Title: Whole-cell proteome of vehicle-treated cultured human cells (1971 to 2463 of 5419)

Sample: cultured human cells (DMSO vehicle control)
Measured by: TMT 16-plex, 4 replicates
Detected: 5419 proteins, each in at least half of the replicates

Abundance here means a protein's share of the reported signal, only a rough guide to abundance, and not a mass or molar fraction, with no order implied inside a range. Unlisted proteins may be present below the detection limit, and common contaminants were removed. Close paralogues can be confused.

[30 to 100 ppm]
ABCB10
ABCD1
ABR
ACACA
ACADSB
ACBD5
ACOX3
ACP2
ACSS3
ACTR1B
ACY1
ACYP2
ADAM17
ADI1
ADNP
ADPRS
AFF4
AFG2A
AGA
AGL
AGO2
AHCYL2
AIP
AJUBA
AK4
AKAP8
ANO6
AP1G2
AP2S1
AP3B1
APOL2
APOO
AQR
ARFGAP1
ARFGAP2
ARFGEF2
ARFIP1
ARGLU1
ARHGAP18
ARHGAP29
ARMC6
ARMCX2
ARPC3
ATAD1
ATP5F1D
ATP5ME
ATP5MK
ATP6V0D1
ATRN
B3GAT3
B4GALT1
B4GAT1
BABAM2
BAG6
BASP1
BCAP29
BCAT1
BMP1
BPHL
BPNT2
BRD4
BYSL
C11orf68
C4A
CALD1
CAMK2D
CAMK2G
CANT1
CARS2
CAVIN2
CBFB
CBX1
CCN3
CD58
CDK16
CDK2
CDK5
CDK6
CDK9
CDKAL1
CDKN2AIP
CEMIP2
CGGBP1
CHAMP1
CHD5
CHERP
CHMP1A
CHMP1B
CHMP3
CHMP6
CHST14
CIAO1
CIAPIN1
CISD1
CLPTM1
CLSTN3
CMTR1
COG3
COG6
COL4A2
COL7A1
COPS2
COPS5
COX6B1
COX7A2L
COX7C
CPSF3
CRK
CSNK1E
CTH
CTSL3P
CTSV
CUL3
CUTA
CWC22
CYBC1
DCTN4
DCXR
DDRGK1
DDX54
DGLUCY
DHX8
DIDO1
DNAJA3
DNAJC1
DNAJC19
DNASE2
DNPEP
DNTTIP2
DPAGT1
DRG2
DUT
DYNC1LI2
DYNLL1
DYNLL2
EDF1
EHBP1L1
EIF2B1
EIF3M
EIF4E
EIF4G3
EMC3
EMC6
EMC8
ENDOD1
ENPP4
EOGT
EPDR1
EPS15
EPS15L1
EPS8L2
ERBIN
ERGIC1
ERLEC1
EVI2B
EXOC5
EXOSC7
EXOSC8
EXT1
FAH
FAHD2A
FARSA
FBL
FECH
FERMT1
FGFR1
FHL2
FHL3
FHOD1
FKBP5
FTSJ3
FUCA2
GALE
GALNT3
GALNT4
GALNT5
GALNT6
GAPVD1
GBF1
GCDH
GFM2
GIGYF2
GIPC1
GIT2
GLCE
GLUL
GMDS
GNAQ
GNE
GNL3
GOLGA7
GPRC5A
GPT2
GPX8
GRHPR
GRSF1
GSTM3
GTF2I
GUSB
H6PD
HACD3
HAX1
HBS1L
HCFC2
HERC2
HEXIM1
HLA-E
HMBS
HMGB3
HNRNPLL
HS2ST1
HYPK
IDI1
IFIT5
IGF2BP2
INTS1
IQGAP3
ITGA1
ITPR2
ITPRID2
JUP
KGD4
KIF11
KIF23
KPNA3
KPNA6
LARS2
LCK
LCLAT1
LGMN
LRBA
LRP10
LTBP1
LUZP1
LYPLA2
MAD1L1
MAFF
MAGOHB
MAIP1
MAN1B1
MAPK3
MAPKAPK3
MCUR1
MDN1
ME1
ME3
MEAK7
MECR
MELTF
MGAT2
MGME1
MGST1
MICU1
MIPEP
MKRN2
MPST
MRPL12
MRPL18
MRPL22
MRPL30
MRPL43
MRPL47
MRPL49
MRPL58
MRPS10
MRPS17
MRPS18B
MRPS25
MRPS26
MRPS6
MUC5B
MYG1
MYL6B
NAA25
NAGK
NAGLU
NBAS
NCAPG
NDUFA2
NDUFA8
NDUFB5
NDUFB8
NDUFC2
NDUFS2
NDUFS7
NEDD4
NES
NEXN
NFKB2
NFU1
NFXL1
NIP7
NKRF
NOP56
NOTCH2
NSRP1
NT5C2
NUFIP2
NUP188
OCIAD2
ODR4
OGFR
OPTN
ORAI1
OSMR
P3H2
PABPC1L2A
PALS2
PAPPA
PAPSS1
PCYT2
PDE12
PDHX
PELO
PFDN6
PGAM5
PGP
PHF3
PHF6
PHGDH
PITPNB
PLAUR
PLCB3
PLRG1
POLDIP2
POLR2E
POLR2H
POMGNT1
PPCS
PPIE
PPIL4
PPM1A
PPOX
PPP1R13L
PPP2R2C
PPP3CB
PPP4C
PPT1
PPWD1
PRCP
PREB
PRKAA1
PRNP
PRP4K
PRPSAP2
PRRC1
PSMD10
PSMD7
PSME3
PTK2
PTPRA
PTPRG
PTPRJ
PTRH2
QRSL1
RAB11FIP1
RAB32
RAB33B
RAB39A
RAB3GAP2
RABEP1
RABGAP1
RABL3
RAE1
RANBP1
RARS2
RBM15
RBM26
RBM27
RBM42
RBX1
RER1
RFC2
RGPD5
RING1
RIPK1
RMDN1
RNF213
ROBO1
ROR1
RPA3
RPL29
RPRD1B
RRAGC
RRP1
RRP9
RTCA
S100A2
SAMD9
SAMHD1
SARS2
SART1
SCAF4
SCAMP4
SCO1
SEC13
SEC23IP
SEC24D
SEPTIN8
SGPP1
SH3GLB1
SH3KBP1
SKIC8
SLAIN2
SLC12A4
SLC27A4
SLC33A1
SLC35F6
SLC38A1
SLC7A11
SMNDC1
SMPD4
SMURF2
SNU13
SNX27
SNX3
SNX5
SPANXB1
SPANXD
SPRY4
SRSF11
STAT1
STEAP3
STX18
SUB1
SUMO3
SUPT6H
SUPV3L1
SVIL
SYNM
SYNPO
TACSTD2
TBC1D2
TBC1D8B
TBCC
TBCD
TBL1XR1
TGFB1
TGFBI
TGFBR2
TIMP3
TMCO1
TMEM126A
TMEM132A
TMEM165
TMEM205
TMEM214
TMEM263
TMEM41B
TOM1
TPP1
TRAPPC12
TRMT6
TRNT1
TSNAX
TSPAN6
TXLNA
TXNRD2
UBA2
UBE2I
UBE2J1
UBE3C
UBE4A
UCHL5
UFSP2
UGGT2
ULBP2
UNC45A
UQCRH
UROD
USP10
UTP4
VAMP3
VEZT
VPS26B
VPS29
VTI1A
WAPL
WASHC2A
WASHC2C
WDR12
WDR18
WDR44
WDR77
WNK1
WWC2
XRCC4
YKT6
YME1L1
YTHDF3
ZCCHC8
ZDHHC5
ZPR1